**gamma-Glutamylserine**

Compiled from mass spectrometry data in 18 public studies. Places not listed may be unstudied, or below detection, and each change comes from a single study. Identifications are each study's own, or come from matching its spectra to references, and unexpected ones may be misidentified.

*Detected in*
* blood serum (Mus musculus)	3 studies
* blood serum (Homo sapiens)	2 studies
* skeletal muscle (Bos taurus)	1 study
* MDCK cells (Canis lupus familiaris)	1 study
* latex (Hevea brasiliensis)	1 study
* blood serum (Homo sapiens with Plasmodium falciparum)	1 study
* fallopian tube epithelial cells (Homo sapiens)	1 study
* ovarian cancer cells (Homo sapiens)	1 study
* blood plasma (Homo sapiens)	1 study
* IMR-90 cells (Homo sapiens)	1 study
* cecum (Mus musculus with Escherichia coli)	1 study
* cecum (Mus musculus)	1 study
* blood plasma (Mus musculus)	1 study
* cultured kidney cells (Mus musculus)	1 study
* colon contents (Mus musculus)	1 study
* cecal contents (Mus musculus)	1 study
* colon mucosa (Mus musculus)	1 study
* proximal small intestine contents (Mus musculus)	1 study
* mid small intestine contents (Mus musculus)	1 study
* distal small intestine contents (Mus musculus)	1 study
* liver (Mus musculus)	1 study
* cultured cells (Porphyromonas gingivalis)	1 study
* feces (microbial community with Homo sapiens)	1 study

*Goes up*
* amoxicillin vs vehicle, in luminal contents of the cecum of C57BL/6 mice: 4.9× (n=6)
* amoxicillin vs vehicle, in luminal contents of the colon of C57BL/6 mice: 3.9× (n=5)

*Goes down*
* Exoc5 knockdown vs control, in canine MDCK kidney cells: 7.4× (n=6)